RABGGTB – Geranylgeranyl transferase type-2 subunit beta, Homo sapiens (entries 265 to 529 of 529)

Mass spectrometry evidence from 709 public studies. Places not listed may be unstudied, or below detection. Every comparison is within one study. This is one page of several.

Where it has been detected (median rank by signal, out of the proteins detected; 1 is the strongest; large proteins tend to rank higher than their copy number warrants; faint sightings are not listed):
  MOLT-4 cells  no. 3200 of 6100 (1 study)
  SK-N-BE(2) cells  no. 3300 of 6600 (2 studies, 3300 to 3400)
  NIH:OVCAR-3 cells  no. 2900 of 4900 (1 study)
  BT-549 cells  no. 3400 of 7000 (3 studies, 2400 to 4400)
  SK-N-BE(2) cells (Homo sapiens with Human alphaherpesvirus 3)  no. 3100 of 5600 (1 study)
  NB1 cells  no. 3700 of 8300 (2 studies, 3000 to 4500)
  skin fibroblasts  no. 2900 of 5100 (4 studies, 2600 to 3100)
  brain microvascular endothelial cells  no. 3300 of 6500 (2 studies, 2900 to 3700)
  ovarian clear cell carcinoma cells  no. 3200 of 6100 (1 study)
  MM.1S cells  no. 3200 of 5900 (7 studies, 2000 to 4300)
  Ewing sarcoma xenograft tumors (Homo sapiens with Mus musculus)  no. 3100 of 5600 (1 study)
  T2 cells  no. 2800 of 4700 (1 study)
  VL-17A cells  no. 3300 of 6100 (1 study)
  LS1034 cells  no. 3700 of 7900 (1 study)
  HPAC cells  no. 3300 of 6100 (1 study)
  glioma stem cells  no. 3900 of 8500 (2 studies, 3100 to 4600)
  kidney tubular epithelial cells  no. 4000 of 9200 (1 study)
  AsPC-1 cells  no. 3400 of 6700 (1 study)
  kidney tubulointerstitium  no. 3500 of 6800 (1 study)
  testis  no. 3200 of 5700 (1 study)
  HPAF-II cells  no. 3000 of 4900 (1 study)
  differentiated neural progenitor cells  no. 3300 of 5900 (1 study)
  Merkel cell carcinoma xenograft tumor (Homo sapiens with Mus musculus)  no. 4400 of 11000 (1 study)
  pericytes  no. 3400 of 6500 (1 study)
  HFFF2 cells  no. 3500 of 6700 (1 study)
  SH-SY5Y cells  no. 3800 of 8000 (10 studies, middle half 2700 to 4100)
  A1847 cells  no. 2800 of 4400 (1 study)
  bone marrow plasma cells  no. 3000 of 4900 (2 studies, 2200 to 3800)
  NALM-6 cells  no. 3800 of 8100 (1 study)
  Ramos cells  no. 3500 of 6700 (2 studies, 3100 to 3800)
  HFFF-TERT fibroblasts  no. 3600 of 7000 (1 study)
  DAOY cells  no. 3300 of 5900 (2 studies, 2200 to 4400)
  HFFF-TERT fibroblasts (Homo sapiens with Vaccinia virus)  no. 3600 of 7200 (1 study)
  embryonic stem cells  no. 3900 of 8100 (4 studies, 1700 to 4700)
  GP2d cells  no. 3400 of 6200 (1 study)
  kidney tubules  no. 3000 of 5000 (1 study)
  myocardium  no. 3300 of 6000 (1 study)
  SCC13 cells  no. 2800 of 4400 (1 study)
  mobilized peripheral blood CD34+ cells  no. 3900 of 8300 (1 study)
  TIG-3 cells  no. 3500 of 6700 (1 study)
  intestinal organoid monolayers (Homo sapiens with microbial community)  no. 3400 of 6300 (1 study)
  pancreatic cancer cells  no. 3600 of 7000 (2 studies, 2600 to 4700)
  Caco-2 cells (Homo sapiens with Severe acute respiratory syndrome coronavirus 2)  no. 3100 of 5200 (3 studies, 2300 to 3200)
  osteosarcoma cells  no. 3700 of 7100 (1 study)
  LNCaP cells  no. 3500 of 6400 (4 studies, 1500 to 4100)
  lung adenocarcinoma cells  no. 3700 of 7100 (2 studies, 3400 to 4000)
  GAMG cells  no. 3700 of 7000 (2 studies, 3100 to 4200)
  jejunal enterocytes  no. 3400 of 6200 (1 study)
  DKFZ-BT40 cells  no. 3300 of 5600 (1 study)
  LP-1 cells  no. 4000 of 8100 (1 study)
  AGS cells  no. 3200 of 5300 (3 studies, 2400 to 3500)
  MCF7 and T47D cells  no. 3800 of 7400 (1 study)
  iPSC-derived microglia  no. 3600 of 6500 (3 studies, 1800 to 3900)
  neural stem cells  no. 4100 of 8400 (2 studies, 2700 to 5500)
  pericytes (Homo sapiens with Human immunodeficiency virus 1 with Severe acute respiratory syndrome coronavirus 2)  no. 3600 of 6500 (1 study)
  A549 cells (Homo sapiens with Influenza B virus)  no. 3200 of 5300 (1 study)
  osteoblasts  no. 3700 of 7100 (1 study)
  temporal artery  no. 2900 of 4200 (1 study)
  COR-L24 cells  no. 4100 of 8500 (1 study)
  LM3 cells  no. 3200 of 5300 (1 study)
  kidney cortex  no. 3500 of 6200 (1 study)
  H9 embryonic stem cells  no. 3000 of 4600 (1 study)
  lung tumor  no. 3700 of 6800 (2 studies, 2900 to 4500)
  AMO-1 cells  no. 3200 of 5300 (1 study)
  umbilical vein endothelial cells  no. 3400 of 5900 (3 studies, 1900 to 3700)
  hepatocytes  no. 3000 of 4500 (1 study)
  Hs 578T cells  no. 3300 of 5500 (1 study)
  induced neurons  no. 3900 of 7600 (3 studies, 3300 to 4300)
  fibroblasts  no. 3500 of 6100 (2 studies, 3100 to 3900)
  Hep3B2.1-7 cells  no. 3600 of 6600 (1 study)
  T47D cells  no. 3400 of 5600 (5 studies, 1500 to 4500)
  iPSC-derived midbrain progenitor cells  no. 3700 of 6700 (1 study)
  dermal microvascular endothelial cells  no. 3700 of 6700 (2 studies, 3000 to 4400)
  breast tumor  no. 3500 of 5800 (2 studies, 2300 to 4700)
  iPSC-derived retinal pigment epithelium  no. 4000 of 7600 (1 study)
  OCI-Ly1 cells  no. 4100 of 7900 (1 study)
  neural progenitor cells  no. 3700 of 6500 (2 studies, 3000 to 4400)
  dentate gyrus  no. 3200 of 4900 (1 study)
  synovial membrane  no. 3900 of 7000 (1 study)
  heart left ventricle  no. 3800 of 6800 (2 studies)
  Calu-3 cells  no. 4000 of 7400 (2 studies, 3000 to 5000)
  colorectal adenoma  no. 3400 of 5200 (2 studies, 3200 to 3500)
  stem cell-derived cerebral organoids  no. 3500 of 5600 (1 study)
  pericytes (Homo sapiens with Severe acute respiratory syndrome coronavirus 2)  no. 3800 of 6500 (1 study)
  HFFF-TERT fibroblasts (Homo sapiens with Human betaherpesvirus 5)  no. 3900 of 7000 (2 studies, 3300 to 4500)
  myotubes  no. 3200 of 4800 (1 study)
  left atrium  no. 3400 of 5300 (1 study)
  jejunal mucosa  no. 3700 of 6400 (1 study)
  head and neck squamous cell carcinoma tumor  no. 4500 of 9200 (1 study)
  patient-derived tumoroids  no. 3800 of 6600 (1 study)
  MEG-01 cells  no. 4000 of 7300 (2 studies, 4000 to 4100)
  SD-1 cells  no. 3600 of 5700 (1 study)
  U1 cells (Homo sapiens with Human immunodeficiency virus 1)  no. 3800 of 6400 (1 study)
  pancreatic tumor  no. 4300 of 8200 (2 studies, 3800 to 4700)
  cerebral organoids  no. 4000 of 7200 (4 studies, 2300 to 4800)
  prefrontal cortex  no. 4400 of 8500 (1 study)
  exocrine pancreas  no. 3600 of 5800 (2 studies, 3400 to 3800)
  neutrophils  no. 3400 of 5000 (1 study)
  peripheral blood mononuclear cells  no. 3800 of 6300 (2 studies, 3400 to 4200)
  CD4+CCR6- T cells  no. 3400 of 5000 (1 study)
  LGG275 astrocytoma cells  no. 3500 of 5300 (1 study)
  SEM cells  no. 4400 of 8100 (1 study)
  SW1990 cells  no. 4100 of 7000 (1 study)
  cancer-associated fibroblasts  no. 4000 of 6700 (2 studies, 3000 to 4900)
  colon mucosa  no. 3400 of 4900 (1 study)
  KBM-7 cells  no. 4200 of 7500 (1 study)
  UT-7 cells  no. 3700 of 5900 (1 study)
  synovial fibroblasts  no. 3800 of 6000 (1 study)
  Mono-Mac-6 cells  no. 3800 of 6000 (1 study)
  pluripotent stem cells  no. 3700 of 5600 (1 study)
  WM239A cells  no. 4200 of 7200 (1 study)
  QBI-293 cells  no. 4100 of 7000 (1 study)
  SW620 cells  no. 4100 of 6800 (3 studies, 2300 to 5200)
  HEL92.1.7 cells  no. 3800 of 5800 (1 study)
  iPSC-derived cardiac cells  no. 4100 of 6800 (1 study)
  blastocyst  no. 3800 of 5800 (1 study)
  midbrain organoids  no. 3900 of 6300 (1 study)
  enteroids  no. 4000 of 6300 (1 study)
  luminal progenitor cells  no. 3800 of 5800 (1 study)
  KCNR cells  no. 4700 of 8700 (1 study)
  iPSC-derived myoblasts  no. 3800 of 5700 (1 study)
  bone marrow mesenchymal stromal cells  no. 3800 of 5800 (1 study)
  OCI-AML5 cells  no. 3800 of 5900 (1 study)
  Mast97 cells  no. 4700 of 8700 (1 study)
  cortical organoids  no. 3700 of 5500 (2 studies, 3300 to 4100)
  liver sinusoidal endothelial cells  no. 4200 of 6800 (1 study)
  LX-2 cells  no. 4300 of 7300 (2 studies, 4000 to 4700)
  naive T cells  no. 3700 of 5400 (1 study)
  A549-hACE2 cells (Homo sapiens with Severe acute respiratory syndrome coronavirus 2)  no. 4100 of 6700 (1 study)
  iPSC-derived cardiomyocytes  no. 4100 of 6500 (3 studies, 3000 to 5100)
  pancreas  no. 4000 of 6400 (1 study)
  HCCLM3 cells  no. 3900 of 5800 (1 study)
  EOL-1 cells  no. 3900 of 5900 (1 study)
  Ewing sarcoma cells  no. 4400 of 7300 (1 study)
  MM6 cells  no. 3900 of 5900 (1 study)
  MAST109 cells  no. 4800 of 8700 (1 study)
  PL-21 cells  no. 3900 of 5700 (1 study)
  SKOV3-IP1 cells  no. 4100 of 6300 (1 study)
  tumor pericytes  no. 3900 of 5600 (1 study)
  hESC-derived organoids  no. 4400 of 7200 (1 study)
  SET-2 cells  no. 4000 of 5900 (1 study)
  TEX cells  no. 4300 of 6800 (1 study)
  organotypic epidermis  no. 4200 of 6700 (1 study)
  cultured adipocytes  no. 4000 of 6000 (1 study)
  KG-1 cells  no. 4000 of 6000 (1 study)
  A549-hACE2 cells  no. 4300 of 6700 (1 study)
  skin tumor  no. 4200 of 6500 (1 study)
  GSC456 glioblastoma stem cells  no. 4400 of 7000 (1 study)
  EBC-1 cells  no. 4400 of 7100 (1 study)
  KYSE-270 cells  no. 4800 of 8300 (1 study)
  NB4 cells  no. 4100 of 6000 (1 study)
  retinal pigment epithelium  no. 4500 of 7100 (1 study)
  liver metastasis  no. 4500 of 7000 (1 study)
  TT cells  no. 4800 of 8100 (1 study)
  PLB-985 cells  no. 4100 of 5900 (1 study)
  fibroblasts (Homo sapiens with human cytomegalovirus)  no. 4400 of 6600 (1 study)
  KG-1a cells  no. 4200 of 6000 (1 study)
  iPSC-derived neural cells  no. 4900 of 8300 (1 study)
  foreskin fibroblasts  no. 4600 of 7200 (1 study)
  breast  no. 4700 of 7300 (1 study)
  gastric cancer cell lines  no. 4800 of 7500 (1 study)
  BT-20 cells  no. 5000 of 8100 (1 study)
  hippocampal graft (Homo sapiens with Mus musculus)  no. 4900 of 7600 (1 study)
  lentoid bodies  no. 5300 of 8700 (1 study)
  SU.86.86 cells  no. 5100 of 7900 (1 study)
  NCI-H660 cells  no. 5700 of 9500 (1 study)
  D283 Med cells  no. 6100 of 9600 (1 study)

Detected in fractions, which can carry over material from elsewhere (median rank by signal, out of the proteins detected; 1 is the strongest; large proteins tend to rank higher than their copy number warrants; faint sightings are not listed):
  HEK293T cells, REEP5-positive ER membrane vesicles  no. 680 of 3700 (1 study)
  IMR-90 cells, soluble fraction  no. 1100 of 7100 (1 study)
  MDA-MB-231 cells, cytosol  no. 1100 of 4200 (1 study)

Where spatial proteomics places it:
  cytosol  U2OS cells, NCI-H1975 cells, Flp-In 293 cells, HEK293 cells, SGBS preadipocytes, iNeurons, CFBE41o- cells

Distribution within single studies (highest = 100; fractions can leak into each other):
  SK-BR-3 cells 100, HCC1954 cells 93, HCC1187 cells 86, HCC70 cells 71, down to MCF7 cells 53
  RKO cells 100, induced pluripotent stem cells 23, HT-29 cells 16
  COR-L24 cells 100, KYSE-270 cells 59, TT cells 57, SU.86.86 cells 38
  adipocytes 100, white adipose tissue 20, stromal vascular fraction 10
  SNU-387 cells 100, HuH-1 cells 90, PLC/PRF/5 cells 72, Huh7 cells 70, down to Hep3B cells 43
  SK-MEL-147 cells 100, LPS141 cells 84, SK-MEL-2 cells 50, BLM cells 49, down to K562 cells 22
  MIA PaCa-2 cells 100, Panc 10.05 cells 75, AsPC-1 cells 52, HPAC cells 51, down to SW1990 cells 33
  SNU-387 cells 100, HuH-1 cells 91, PLC/PRF/5 cells 73, Huh7 cells 71, down to Hep3B cells 43
  ES-2 cells 100, OVSAHO cells 96, CaOV3 cells 75, KURAMOCHI cells 54, down to SK-OV-3 cells 20
  fractions of neural stem cells: cytosol 100, whole 88, nucleus 29
  fractions of HEK293T cells: REEP5-positive ER membrane vesicles 100, microsomes 21, whole 8
  fractions of HEK293T cells: SEC61b-positive ER membrane vesicles 100, whole 49, microsomes 39

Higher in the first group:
  CR-1-31-B (10 nM, 36 h) vs DMSO — human A375 melanoma cells — 2.3× (n=4)
  CR-1-31-B (10 nM, 36 h) vs DMSO — BRAF-inhibitor-resistant human A375R melanoma cells selected with PLX4032 — 1.9× (n=4)
  adrenocortical tumour vs normal adrenal tissue — adrenal gland tissue from children — 1.6× (n=32)
  EBV infection (2 days) vs uninfected — primary B cells isolated from human peripheral blood and cultured — 1.5× (n=3)
  SARS-CoV-2 infection (24 h) vs mock — human Calu-3 cells — 1.5× (n=3)
  IFNα2a vs untreated, in USP18 knockout — human HAP1 cells — 1.8× (n=3)
  MG132 vs DMSO in cysteine-free medium — human HEK293T cells — 1.7× (n=4)
  LYSET knockout vs wild type — lysosomes purified from human HEK293T cells — 2.9× (n=3)
  14 days on 2D polystyrene vs day 0 — CD34-positive hematopoietic stem cells from mobilized peripheral blood of healthy donors, expanded in vitro — 1.7× (n=4)
  14 days on 3D PDMS scaffolds vs day 0 — CD34-positive hematopoietic stem cells from mobilized peripheral blood of healthy donors, expanded in vitro — 1.6× (n=4)
  day 60 vs day 5 of maturation, cTnC D65A mutant — human iPSC-derived cardiomyocytes — 2.8× (n=3)
  chronic BRAF-inhibitor resistant vs parental, both DMSO-treated — human K029A melanoma cells — 2× (n=3)
  pitavastatin plus GGPP vs pitavastatin alone, in BRAF-inhibitor resistant cells — human K029A melanoma cells — 1.3× (n=3)
  ATP6V1E1 knockdown vs non-targeting control — lysosomes isolated by Lyso-IP from human K562 CRISPRi cells (total lysosomal extract) — 1.6× (n=3)
  M2 macrophages vs monocytes — monocyte-derived myeloid cells from healthy human blood donors vs monocytes from healthy human blood donors — 2.8× (n=3)
  stimulation (anti-CD3/CD28, IL-12, IL-18, 18 h) vs IL-2 only — IL-2 expanded human MAIT cells isolated from blood and cultured — 2.5× (n=4)
  IGF1 supplementation vs none, day 3 of differentiation — primary human myotubes differentiated in culture from skeletal muscle myoblasts in serum-free medium — 1.6× (n=4)
  IGF1 supplementation vs none, day 7 of differentiation — primary human myotubes differentiated in culture from skeletal muscle myoblasts in serum-free medium — 2.4× (n=4)
  day 10 vs day 1 of differentiation, with IGF1 — primary human myotubes differentiated in culture from skeletal muscle myoblasts in serum-free medium — 1.6× (n=4)
  12 h after enzymatic dissociation vs undissociated monolayer — human induced pluripotent stem cell-derived retinal pigment epithelium monolayers — 1.3× (n=3)
  48 h after enzymatic dissociation vs undissociated monolayer — human induced pluripotent stem cell-derived retinal pigment epithelium monolayers — 1.3× (n=3)
  chronic vs acute stimulation at day 6 — in vitro stimulated primary human T cells — 1.7× (n=3)
  chronic vs acute stimulation at day 8 — in vitro stimulated primary human T cells — 2× (n=3)

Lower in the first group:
  6 Gy irradiation (48 h) vs untreated, in PBRM1 knockout cells — human 1BR3-hTERT immortalized fibroblasts — 1.5× (n=2)
  vemurafenib (24 h) vs untreated — human A375 melanoma cells — 1.6× (n=3)
  4 Gy ionizing radiation vs unirradiated, both control siRNA — human A549 lung carcinoma cells — 2.2× (n=3)
  bone marrow (immature) reticulocytes vs circulating reticulocytes — human bone marrow reticulocytes vs human circulating reticulocytes isolated from peripheral blood — quantified only in circulating reticulocytes (n=4)
  Torin vs DMSO — cultured human cells (FamB set) — 1.3× (n=4)
  STM METTL3 inhibitor vs DMSO — cultured human cells — 1.4× (n=4)
  60 days of differentiation vs undifferentiated stem cells — human neocortex-derived neuroepithelial stem cell cultures — 1.9× (n=3)
  embryoid bodies vs iPSCs — embryoid bodies differentiated from human hi12 iPSCs vs human hi12 induced pluripotent stem cells — 1.5× (n=3)
  cerebral amyloid angiopathy vs non-demented controls (Braak 0-3) — frontal cortex tissue homogenates from human donors — 1.9× (n=5)
  TGFB1 (10 ng/mL, 48 h) vs untreated — human HCCLM3 hepatocellular carcinoma cells — 1.6× (n=3)
  MRPS27 knockout vs wild type — human HEK293 cells — 2.6× (n=4)
  chronic heat stress 39 °C for 1 day vs 37 °C, Hsp90β knockout — human HEK293T cells — 2× (n=3)
  NDUFB10 knockout vs wild type — human HEK293T cells — 1.7× (n=3)
  PHD2 and GSTP1 double knockout vs control — human HT29 colorectal cancer cells — 1.5× (n=3)
  induced hepatocytes vs iPSCs, both control — induced hepatocytes differentiated from human iPSCs in culture vs human induced pluripotent stem cells — 1.9× (n=5)
  day 14 of neuronal induction vs undifferentiated iPSCs — human iPSC-derived cells carrying doxycycline-inducible NGN2, cultured feeder-free — 1.6× (n=3)
  day 7 of neuronal differentiation vs undifferentiated iPSCs — human KOLF2.1J iPSCs differentiated into neurons in culture — 2.2× (n=5)
  day 7 of differentiation vs day 0 iPSCs — human Ff-I01 iPSCs differentiated into hepatocyte-like cells in 2D culture — 2× (n=3)
  day 9 of differentiation vs day 0 iPSCs — human Ff-I01 iPSCs differentiated into hepatocyte-like cells in 2D culture — 1.6× (n=3)
  day 11 of differentiation vs day 0 iPSCs — human Ff-I01 iPSCs differentiated into hepatocyte-like cells in 2D culture — 1.8× (n=3)
  day 13 of differentiation vs day 0 iPSCs — human Ff-I01 iPSCs differentiated into hepatocyte-like cells in 2D culture — 1.7× (n=3)
  day 17 of differentiation vs day 0 iPSCs — human Ff-I01 iPSCs differentiated into hepatocyte-like cells in 2D culture — 2.3× (n=2)
  pitavastatin (24 h) vs DMSO, in BRAF-inhibitor resistant cells — human K029A melanoma cells — 1.4× (n=3)
  day 15 of differentiation vs day 0, wild type — human LUHMES cells differentiated towards neurons in culture — 2.1× (n=3)
  3T3-L1A-derived extracellular vesicles (2 µg/ml, 48 h) vs untreated — human MCF-7 breast cancer cells — 1.7× (n=9)
  JPH203 vs untreated — human MIA PaCa-2 pancreatic cancer cells — 1.4× (n=3)
  5 uM brequinar (24 h) vs DMSO — human PaTu-8902 pancreatic cancer cells — 1.7× (n=3)
  500 nM brequinar (7 days) vs DMSO — human PaTu-8902 pancreatic cancer cells — 2.4× (n=3)
  5 uM brequinar (7 days) vs DMSO — human PaTu-8902 pancreatic cancer cells — 2.4× (n=3)
  5 uM brequinar (24 h) vs DMSO — human PaTu-8988T pancreatic cancer cells — 1.8× (n=3)
  PC3 prostate cancer cells vs benign RWPE-1 cells, both in MEM — human PC3 prostate cancer cells vs human RWPE-1 benign prostate epithelial cells — 1.6× (n=3)
  day 18 vs day 0 of neuronal induction, 3D culture — human ReNcell neural stem cells differentiated into neurons — 1.3× (n=2)
  differentiated vs undifferentiated, wild type — human SH-SY5Y neuroblastoma cells — 1.6× (n=3)
  SW620 vs SW480 cells — human SW620 colorectal adenocarcinoma cells vs human SW480 colorectal adenocarcinoma cells — 1.6× (n=3)
  temozolomide for 3 days vs untreated — human U251 glioblastoma cells under continuous temozolomide treatment — 1.6× (n=5)
  temozolomide for 6 days vs untreated — human U251 glioblastoma cells under continuous temozolomide treatment — 1.6× (n=5)
  CPSF6 knockdown vs non-silencing control, both at 37 °C — human U-2 OS osteosarcoma cells — quantified only in control 37 °C (n=4)
  DON vs untreated — human U937 promonocytic cells — 1.3× (n=3)

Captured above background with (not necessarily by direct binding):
  split TurboID tau repeat domain proximity labeling vs mock transfection — streptavidin pull-downs of biotinylated proteins from human HEK293T cells — quantified only in split TurboID TauRD (n=6)
  FLAG-GAPDH pull-down vs FLAG-GFP alone, both with conjugation-defective ISG15-AA — anti-FLAG pull-downs from human HEK293T cells co-expressing the ISG15 conjugation enzymes E1, E2 and E3 — quantified only in GAPDH, ISG15-AA (n=3)
  probe XO44 (2 µM, 1 h) vs DMSO — probe-labelled proteins enriched by NeutrAvidin pull-down from human Jurkat cells — 8.8× (n=3)
  probe 5a (2 µM, 1 h) vs DMSO — probe-labelled proteins enriched by NeutrAvidin pull-down from human Jurkat cells — 2.4× (n=3)
  Flag-UBL3 pull-down vs Flag empty vector — anti-FLAG pull-downs from human MDA-MB-231 cells — quantified only in Flag-UBL3 (n=3)
  1 µM XO44 probe vs no probe (DMSO only) — XO44 probe pull-downs from human MV4-11 cells — 3.1× (n=2)
  BirA*-KRasG12V pull-down vs BirA* alone, cells on plastic dishes — streptavidin pull-downs from a human pancreatic cell line (KP4, Suit-2 or h6c7) expressing BirA* constructs — 2.2× (n=3)
  GFP-VPS4a pull-down vs GFP control pull-down — anti-GFP pull-downs from human U2OS cells — 6.2× (n=3)

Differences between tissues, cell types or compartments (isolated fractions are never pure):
  primary adipocytes vs stromal vascular fraction — Homo sapiens — 10× higher (n=7)
  nucleus vs cytosol, resting cells — Homo sapiens CD4+ T cells — 4.3× lower (n=3)
  membrane/organelle fraction vs cytosol, resting cells — Homo sapiens CD4+ T cells — 3.9× lower (n=3)
  nuclear fraction vs cytoplasmic fraction — Homo sapiens HEK293F cells — 3× lower (n=4)
  microsomes vs cell lysate — human HEK293T cells expressing cleavable epitope-tagged REEP5 — 2.2× higher (n=3)
  KURAMOCHI vs OVSAHO cells — Homo sapiens — 1.8× lower (n=6)
  MoVes vs small EVs — extracellular vesicles from human MDA-MB-231 breast cancer cells — 1.8× higher (n=3)
  nucleus vs cytosol — human neural stem cells — 3.4× lower (n=4)
  RKO cells vs iPSCs — Homo sapiens — 4.3× higher (n=3)

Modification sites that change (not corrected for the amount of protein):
  K124 ubiquitination (GlyGly-Lys) (P53611): SARS-CoV-2 infection (24 h) vs mock — human A549-ACE2 cells — 1.7× lower (n=4)
  T3 phosphorylation (P53611): USP7 inhibitor (2 h) vs untreated — human retinal pigment epithelial cells — 2.2× lower (n=3)
  T3 phosphorylation (P53611): USP7 inhibitor (4 h) vs untreated — human retinal pigment epithelial cells — 2.1× lower (n=2)
  T3 phosphorylation (P53611): LB-100 (4 µM, 12 h) vs untreated — human SW-480 colorectal adenocarcinoma cells — 1.6× higher (n=4)